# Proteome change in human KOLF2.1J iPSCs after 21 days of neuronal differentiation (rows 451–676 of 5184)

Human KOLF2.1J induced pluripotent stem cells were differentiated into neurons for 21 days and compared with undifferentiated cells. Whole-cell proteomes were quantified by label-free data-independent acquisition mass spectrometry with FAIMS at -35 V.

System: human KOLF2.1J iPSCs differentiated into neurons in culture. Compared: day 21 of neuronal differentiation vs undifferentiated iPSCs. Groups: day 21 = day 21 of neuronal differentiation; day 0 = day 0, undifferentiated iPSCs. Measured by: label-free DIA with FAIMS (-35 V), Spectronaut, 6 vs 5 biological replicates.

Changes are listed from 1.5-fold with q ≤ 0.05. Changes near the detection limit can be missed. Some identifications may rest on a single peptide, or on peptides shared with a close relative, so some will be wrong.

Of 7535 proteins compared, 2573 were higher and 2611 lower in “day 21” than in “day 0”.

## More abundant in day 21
NDRG4 (NDRG family member 4) [B7Z9X4] | 49x, q=1e-10
SEPTIN5 (Septin-5) [Q99719] | 49x, q=2e-13
ANK2 (Ankyrin 2) [A0A5F9ZH30] | 48x, q=3e-13
GPC2 (Glypican-2) [Q8N158] | 48x, q=3e-15
ATAT1 (Alpha-tubulin N-acetyltransferase 1) [Q5SQI0] | 47x, q=4e-15
MAP2 (Microtubule-associated protein 2) [P11137] | 47x, q=4e-14
CBARP (Voltage-dependent calcium channel beta subunit-associated regulatory protein) [Q8N350] | 47x, q=1e-09
NFASC (Neurofascin) [O94856] | 46x, q=2e-14
CD99L2 (CD99 antigen-like protein 2) [Q8TCZ2] | 45x, q=6e-11
DISP2 (Protein dispatched homolog 2) [A7MBM2] | 45x, q=2e-07
SYP (Synaptophysin) [P08247] | 45x, q=9e-14
ARHGAP11A (Rho GTPase-activating protein 11A) [Q6P4F7] | 45x, q=0.0001
PLXNA2 (Plexin-A2) [O75051] | 45x, q=1e-09
TMEM35A (Novel acetylcholine receptor chaperone) [Q53FP2] | 44x, q=2e-11
CTNND2 (Catenin delta-2) [Q9UQB3] | 44x, q=3e-11
HSPA12A (Heat shock 70 kDa protein 12A) [O43301] | 43x, q=2e-10
WDR47 (WD repeat-containing protein 47) [O94967] | 42x, q=8e-08
SLC8A1 (Sodium/calcium exchanger 1) [P32418] | 41x, q=3e-07
CLEC2A (C-type lectin domain family 2 member A) [Q6UVW9] | 41x, q=1e-11
MRAS (Ras-related protein M-Ras) [O14807] | 40x, q=2e-09
LSAMP (Limbic system-associated membrane protein) [Q13449] | 40x, q=1e-11
GABBR1 (Gamma-aminobutyric acid type B receptor subunit 1) [Q9UBS5] | 40x, q=4e-08
ARHGAP22 (Rho GTPase-activating protein 22) [Q7Z5H3] | 39x, q=4e-10
ALCAM (CD166 antigen) [Q13740] | 38x, q=1e-13
SNAP91 (Clathrin coat assembly protein AP180) [O60641] | 38x, q=7e-09
PPP2R5B (Serine/threonine-protein phosphatase 2A 56 kDa regulatory subunit beta isoform) [Q15173] | 37x, q=3e-13
BHMT (Betaine--homocysteine S-methyltransferase 1) [Q93088] | 37x, q=8e-07
PEX5L (PEX5-related protein) [Q8IYB4] | 37x, q=3e-07
NKAIN1 (Sodium/potassium-transporting ATPase subunit beta-1-interacting protein 1) [Q4KMZ8] | 36x, q=2e-09
EPHA5 (Ephrin type-A receptor 5) [P54756] | 36x, q=2e-06
SYT7 (Synaptotagmin-7) [O43581] | 36x, q=0.004
H1-0 (Histone H1.0) [P07305] | 35x, q=4e-10
SFXN3 (Sideroflexin-3) [Q9BWM7] | 35x, q=3e-10
CTNNA2 (Catenin alpha-2) [P26232] | 35x, q=0.004
DPP6 (A-type potassium channel modulatory protein DPP6) [E9PDL2] | 34x, q=2e-10
ATL1 (Atlastin-1) [Q8WXF7] | 34x, q=2e-14
GRM2 (Metabotropic glutamate receptor 2) [Q14416] | 34x, q=4e-07
STEAP3 (Metalloreductase STEAP3) [Q658P3] | 34x, q=4e-10
MAPRE3 (Microtubule-associated protein RP/EB family member 3) [Q9UPY8] | 34x, q=2e-12
CNTFR (Ciliary neurotrophic factor receptor subunit alpha) [P26992] | 33x, q=4e-06
CLCN4 (H(+)/Cl(-) exchange transporter 4) [P51793] | 32x, q=0.003
SEPTIN3 (Neuronal-specific septin-3) [Q9UH03] | 32x, q=1e-09
LRFN1 (Leucine-rich repeat and fibronectin type III domain-containing protein 1) [Q9P244] | 31x, q=0.002
SARM1 (NAD(+) hydrolase SARM1) [Q6SZW1] | 31x, q=1e-13
NTRK2 (BDNF/NT-3 growth factors receptor) [Q16620] | 30x, q=4e-08
MYO5A (Unconventional myosin-Va) [Q9Y4I1] | 30x, q=3e-14
KCNB2 (Potassium voltage-gated channel subfamily B member 2) [Q92953] | 30x, q=1e-07
MDGA1 (MAM domain-containing glycosylphosphatidylinositol anchor protein 1) [Q8NFP4] | 30x, q=1e-09
EEF1A2 (Elongation factor 1-alpha 2) [Q05639] | 29x, q=4e-11
MVB12B (Multivesicular body subunit 12B) [Q9H7P6] | 29x, q=0.0001
PLPPR3 (Phospholipid phosphatase-related protein type 3) [Q6T4P5] | 29x, q=4e-13
ENDOD1 (Endonuclease domain-containing 1 protein) [O94919] | 29x, q=3e-11
KAZN (Kazrin) [Q674X7] | 29x, q=2e-08
ENO2 (Gamma-enolase) [P09104] | 28x, q=7e-15
SNPH (Syntaphilin) [O15079] | 28x, q=2e-08
TMEFF1 (Tomoregulin-1) [Q8IYR6] | 28x, q=1e-07
ADGRL3 (Adhesion G protein-coupled receptor L3) [E7EMR3] | 28x, q=9e-09

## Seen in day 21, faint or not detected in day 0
CHGB (Secretogranin-1) [P05060] | 6/6 replicates
GBA3 (Cytosolic beta-glucosidase) [Q9H227] | 6/6 replicates
SLC12A5 (Solute carrier family 12 member 5) [Q9H2X9] | 6/6 replicates
PCDHGC4 (Protocadherin gamma-C4) [Q9Y5F7] | 6/6 replicates
CACNG7 (Voltage-dependent calcium channel gamma-7 subunit) [P62955] | 6/6 replicates
NIPA1 (Magnesium transporter NIPA1) [Q7RTP0] | 6/6 replicates
POMT1 (Protein O-mannosyl-transferase 1) [Q9Y6A1] | 6/6 replicates
NYAP1 (Neuronal tyrosine-phosphorylated phosphoinositide-3-kinase adapter 1) [Q6ZVC0] | 6/6 replicates
FANCM (Fanconi anemia group M protein) [Q8IYD8] | 6/6 replicates
RGMB (Repulsive guidance molecule B) [Q6NW40] | 6/6 replicates
MFSD6 (Major facilitator superfamily domain containing 6) [H7C0X2] | 6/6 replicates
HYCC2 (Hyccin 2) [Q8IXS8] | 6/6 replicates
APC2 (Adenomatous polyposis coli protein 2) [O95996] | 6/6 replicates
OLFM3 (Noelin-3) [Q96PB7] | 6/6 replicates
SCN3B (Sodium channel regulatory subunit beta-3) [Q9NY72] | 6/6 replicates
MINAR1 (Major intrinsically disordered Notch2-binding receptor 1) [Q9UPX6] | 6/6 replicates
KCNH7 (Voltage-gated inwardly rectifying potassium channel KCNH7) [Q9NS40] | 6/6 replicates
PTPRR (Receptor-type tyrosine-protein phosphatase R) [Q15256] | 6/6 replicates
GRK3 (G protein-coupled receptor kinase 3) [P35626] | 5/6 replicates
NWD2 (NACHT and WD repeat domain-containing protein 2) [Q9ULI1] | 5/6 replicates
TMEM151A (Transmembrane protein 151A) [Q8N4L1] | 6/6 replicates
SLC22A23 (Solute carrier family 22 member 23) [A1A5C7] | 6/6 replicates
LRATD1 (Protein LRATD1) [Q96KN4] | 6/6 replicates
STUM (Protein stum homolog) [Q69YW2] | 6/6 replicates
EIF4E3 (Eukaryotic translation initiation factor 4E type 3) [Q8N5X7] | 5/6 replicates
DPP10 (Inactive dipeptidyl peptidase 10) [Q8N608] | 6/6 replicates
EBF2 (Transcription factor COE2) [Q9HAK2] | 6/6 replicates
CPEB2 (Cytoplasmic polyadenylation element-binding protein 2) [Q7Z5Q1] | 6/6 replicates
SCN2A (Sodium channel protein type 2 subunit alpha) [Q99250] | 6/6 replicates
FIGNL2 (Fidgetin-like protein 2) [A6NMB9] | 6/6 replicates
DACT3 (Dapper homolog 3) [Q96B18] | 6/6 replicates
RNF152 (E3 ubiquitin-protein ligase RNF152) [Q8N8N0] | 5/6 replicates
NANOS1 (Nanos homolog 1) [Q8WY41] | 6/6 replicates
JAM2 (Junctional adhesion molecule B) [P57087] | 6/6 replicates
AMER3 (APC membrane recruitment protein 3) [Q8N944] | 6/6 replicates
BACE1 (Beta-secretase 1) [P56817] | 6/6 replicates
MYT1 (Myelin transcription factor 1) [Q01538] | 6/6 replicates
CDH11 (Cadherin-11) [P55287] | 6/6 replicates
ACHE (Acetylcholinesterase) [P22303] | 5/6 replicates
MAB21L1/MAB21L2 (Putative nucleotidyltransferase MAB21L1) [Q13394] | 5/6 replicates
LHX4 (LIM/homeobox protein Lhx4) [Q969G2] | 6/6 replicates
OPHN1 (Oligophrenin-1) [O60890] | 6/6 replicates
ANKRD44 (Serine/threonine-protein phosphatase 6 regulatory ankyrin repeat subunit B) [Q8N8A2] | 6/6 replicates
PLPPR4 (Phospholipid phosphatase-related protein type 4) [Q7Z2D5] | 6/6 replicates
SCN7A (Sodium channel protein type 7 subunit alpha) [Q01118] | 6/6 replicates
MAPK11 (Mitogen-activated protein kinase 11) [Q15759] | 6/6 replicates
CAPN10 (Calpain-10) [Q9HC96] | 6/6 replicates
DLL4 (Delta-like protein 4) [Q9NR61] | 5/6 replicates
CNTN6 (Contactin-6) [Q9UQ52] | 6/6 replicates
PCSK1 (Neuroendocrine convertase 1) [P29120] | 6/6 replicates
MOSPD3 (Motile sperm domain-containing protein 3) [O75425] | 5/6 replicates
TBC1D9 (TBC1 domain family member 9) [Q6ZT07] | 6/6 replicates
PRMT8 (Protein arginine N-methyltransferase 8) [Q9NR22] | 6/6 replicates
PPP1R13B (Apoptosis-stimulating of p53 protein 1) [Q96KQ4] | 5/6 replicates
SEMA4F (Semaphorin-4F) [O95754] | 6/6 replicates
LRRC73 (Leucine-rich repeat-containing protein 73) [Q5JTD7] | 6/6 replicates

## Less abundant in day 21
MCM7 (DNA replication licensing factor MCM7) [P33993] | 13x, q=1e-13
CCDC137 (Coiled-coil domain-containing protein 137) [Q6PK04] | 13x, q=2e-05
MAD2L1 (Mitotic spindle assembly checkpoint protein MAD2A) [Q13257] | 12x, q=3e-12
KIAA1143 (Uncharacterized protein KIAA1143) [Q96AT1] | 12x, q=3e-06
KPNA2 (Importin subunit alpha-1) [P52292] | 12x, q=1e-13
HSPB1 (Heat shock protein beta-1) [P04792] | 12x, q=6e-13
DNMT3A (DNA (cytosine-5)-methyltransferase 3A) [Q9Y6K1] | 12x, q=1e-07
GEMIN8 (Gem-associated protein 8) [Q9NWZ8] | 12x, q=2e-06
NOL7 (U3 small nucleolar RNA-associated protein NOL7) [Q9UMY1] | 12x, q=8e-08
USP6NL (USP6 N-terminal-like protein) [Q92738] | 12x, q=0.02
CNN2 (Calponin-2) [Q99439] | 12x, q=9e-11
PTBP1 (Polypyrimidine tract-binding protein 1) [P26599] | 12x, q=5e-14
KNOP1 (Lysine-rich nucleolar protein 1) [Q1ED39] | 12x, q=2e-11
KRI1 (Protein KRI1 homolog) [Q8N9T8] | 12x, q=9e-11
LAMC1 (Laminin subunit gamma-1) [P11047] | 12x, q=2e-12
USP28 (Ubiquitin carboxyl-terminal hydrolase 28) [Q96RU2] | 12x, q=0.02
HSD11B2 (11-beta-hydroxysteroid dehydrogenase type 2) [P80365] | 12x, q=0.0002
CENPH (Centromere protein H) [Q9H3R5] | 12x, q=1e-05
GPX8 (Probable glutathione peroxidase 8) [Q8TED1] | 11x, q=1e-11
HMGN2/HMGN3 (Non-histone chromosomal protein HMG-17) [P05204] | 11x, q=0.01
LIG1 (DNA ligase 1) [P18858] | 11x, q=0.003
CDK2 (Cyclin-dependent kinase 2) [P24941] | 11x, q=1e-10
KRT19 (Keratin, type I cytoskeletal 19) [P08727] | 11x, q=8e-08
CDK4 (Cyclin-dependent kinase 4) [P11802] | 11x, q=3e-10
FHL2 (Four and a half LIM domains protein 2) [Q14192] | 11x, q=2e-13
DSN1 (Kinetochore-associated protein DSN1 homolog) [Q9H410] | 11x, q=0.01
FSTL1 (Follistatin-related protein 1) [Q12841] | 11x, q=2e-07
ZNF268 (Zinc finger protein 268) [A0A075B6T9] | 11x, q=6e-06
EPPK1 (Epiplakin) [P58107] | 11x, q=5e-08
ISLR2 (Immunoglobulin superfamily containing leucine-rich repeat protein 2) [Q6UXK2] | 11x, q=3e-05
NCAPD2 (Condensin complex subunit 1) [Q15021] | 11x, q=4e-13
UBE2T (Ubiquitin-conjugating enzyme E2 T) [Q9NPD8] | 11x, q=1e-07
CDCA8 (Borealin) [Q53HL2] | 11x, q=1e-06
NASP (Nuclear autoantigenic sperm protein) [P49321] | 10x, q=6e-12
JADE3 (Protein Jade-3) [Q92613] | 10x, q=3e-09
RRP15 (RRP15-like protein) [Q9Y3B9] | 10x, q=6e-07
LARP4 (La-related protein 4) [Q71RC2] | 10x, q=2e-08
KIF22 (Kinesin-like protein KIF22) [Q14807] | 10x, q=4e-08
RCC2 (Protein RCC2) [Q9P258] | 10x, q=3e-13
PLIN3 (Perilipin-3) [O60664] | 10x, q=5e-10
SERPINH1 (Serpin H1) [P50454] | 10x, q=3e-14
ING2 (Inhibitor of growth protein 2) [Q9H160] | 10x, q=3e-05
CRELD2 (Protein disulfide isomerase CRELD2) [Q6UXH1] | 10x, q=0.001
KNTC1 (Kinetochore-associated protein 1) [P50748] | 10x, q=7e-07
COL4A2 (Collagen alpha-2(IV) chain) [P08572] | 9.9x, q=3e-09
SCAF11 (Protein SCAF11) [Q99590] | 9.9x, q=1e-09
GALNT7 (N-acetylgalactosaminyltransferase 7) [Q86SF2] | 9.7x, q=2e-08
QKI (KH domain-containing RNA-binding protein QKI) [Q96PU8] | 9.7x, q=2e-09
TRIP13 (Pachytene checkpoint protein 2 homolog) [Q15645] | 9.7x, q=3e-09
KIFC1 (Kinesin-like protein KIFC1) [Q9BW19] | 9.7x, q=3e-09
PXDN (Peroxidasin homolog) [Q92626] | 9.6x, q=1e-05
LYAR (Cell growth-regulating nucleolar protein) [Q9NX58] | 9.6x, q=4e-09
IPO4 (Importin-4) [Q8TEX9] | 9.6x, q=4e-13
BCCIP (BRCA2 and CDKN1A-interacting protein) [Q9P287] | 9.6x, q=6e-09
RRBP1 (Ribosome-binding protein 1) [Q9P2E9] | 9.6x, q=9e-12
G3BP1 (Ras GTPase-activating protein-binding protein 1) [Q13283] | 9.5x, q=6e-13
CA14 (Carbonic anhydrase 14) [Q9ULX7] | 9.5x, q=5e-05

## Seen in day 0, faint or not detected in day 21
CDC25A (M-phase inducer phosphatase 1) [P30304] | 5/5 replicates
TMEM147 (BOS complex subunit TMEM147) [Q9BVK8] | 5/5 replicates
MCPH1 (Microcephalin) [Q8NEM0] | 5/5 replicates
AMMECR1 (Nuclear protein AMMECR1) [Q9Y4X0] | 5/5 replicates
TMA7 (Translation machinery-associated protein 7) [Q9Y2S6] | 5/5 replicates
MND1 (Meiotic nuclear division protein 1 homolog) [Q9BWT6] | 5/5 replicates
ZBTB24 (Zinc finger and BTB domain-containing protein 24) [O43167] | 4/5 replicates
PPP1R14B (Protein phosphatase 1 regulatory subunit 14B) [Q96C90] | 4/5 replicates
POP5 (Ribonuclease P/MRP protein subunit POP5) [Q969H6] | 5/5 replicates
PLSCR1 (Phospholipid scramblase 1) [O15162] | 5/5 replicates
B3GNT7 (UDP-GlcNAc:betaGal beta-1,3-N-acetylglucosaminyltransferase 7) [Q8NFL0] | 5/5 replicates
WEE1 (Wee1-like protein kinase) [P30291] | 5/5 replicates
YAP1 (Transcriptional coactivator YAP1) [P46937] | 5/5 replicates
SIPA1L1 (Signal-induced proliferation-associated 1-like protein 1) [O43166] | 5/5 replicates
SOX13 (Transcription factor SOX-13) [Q9UN79] | 5/5 replicates
AXL (Tyrosine-protein kinase receptor UFO) [P30530] | 5/5 replicates
CHAF1B (Chromatin assembly factor 1 subunit B) [Q13112] | 5/5 replicates
MFAP2 (Microfibrillar-associated protein 2) [P55001] | 5/5 replicates
RAB27A (Ras-related protein Rab-27A) [P51159] | 5/5 replicates
FIRRM (FIGNL1-interacting regulator of recombination and mitosis) [Q9NSG2] | 5/5 replicates
SCNN1A (Epithelial sodium channel subunit alpha) [P37088] | 4/5 replicates
XRCC3 (DNA repair protein XRCC3) [O43542] | 5/5 replicates
SGO2 (Shugoshin 2) [Q562F6] | 5/5 replicates
NPHP3 (Nephrocystin-3) [Q7Z494] | 5/5 replicates
FOXJ3 (Forkhead box protein J3) [Q9UPW0] | 5/5 replicates
XYLT2 (Xylosyltransferase 2) [Q9H1B5] | 5/5 replicates
TFPI2 (Tissue factor pathway inhibitor 2) [P48307] | 5/5 replicates
RREB1 (Ras-responsive element-binding protein 1) [Q92766] | 5/5 replicates
WRAP73 (WD repeat-containing protein WRAP73) [Q9P2S5] | 5/5 replicates
BMP2K (BMP-2-inducible protein kinase) [Q9NSY1] | 5/5 replicates
CWH43 (PGAP2-interacting protein) [Q9H720] | 4/5 replicates
TAPBP (Tapasin) [O15533] | 5/5 replicates
RAD54B (DNA repair and recombination protein RAD54B) [Q9Y620] | 5/5 replicates
LCP1 (Plastin-2) [P13796] | 5/5 replicates
STYX (Serine/threonine/tyrosine-interacting protein) [Q8WUJ0] | 5/5 replicates
TRIM11 (E3 ubiquitin-protein ligase TRIM11) [Q96F44] | 5/5 replicates
SUV39H1 (Histone-lysine N-methyltransferase SUV39H1) [O43463] | 5/5 replicates
IDO1 (Indoleamine 2,3-dioxygenase 1) [P14902] | 5/5 replicates
BCL9 (B-cell CLL/lymphoma 9 protein) [O00512] | 5/5 replicates
CDC20 (Cell division cycle protein 20 homolog) [Q12834] | 5/5 replicates
SPC25 (Kinetochore protein Spc25) [Q9HBM1] | 5/5 replicates
ERICH1 (Glutamate-rich protein 1) [Q86X53] | 5/5 replicates
UBXN2A (UBX domain-containing protein 2A) [P68543] | 5/5 replicates
EGFL7 (Epidermal growth factor-like protein 7) [Q9UHF1] | 5/5 replicates
SEC14L4 (SEC14-like protein 4) [Q9UDX3] | 5/5 replicates
CDCA3 (Cell division cycle-associated protein 3) [Q99618] | 5/5 replicates
NACC2 (Nucleus accumbens-associated protein 2) [Q96BF6] | 5/5 replicates
PLEKHG4B (Pleckstrin homology domain-containing family G member 4B) [Q96PX9] | 5/5 replicates
PRKCQ (Protein kinase C theta type) [Q04759] | 5/5 replicates
HSPBAP1 (HSPB1-associated protein 1) [Q96EW2] | 5/5 replicates
TM7SF3 (Transmembrane 7 superfamily member 3) [Q9NS93] | 5/5 replicates
HJURP (Holliday junction recognition protein) [Q8NCD3] | 5/5 replicates
RIMKLB (Beta-citrylglutamate synthase B) [Q9ULI2] | 5/5 replicates
CARNMT1 (Carnosine N-methyltransferase) [Q8N4J0] | 5/5 replicates
ATF7-NPFF (ATF7-NPFF readthrough) [K7ELQ4] | 5/5 replicates
SP1 (Transcription factor Sp1) [P08047] | 5/5 replicates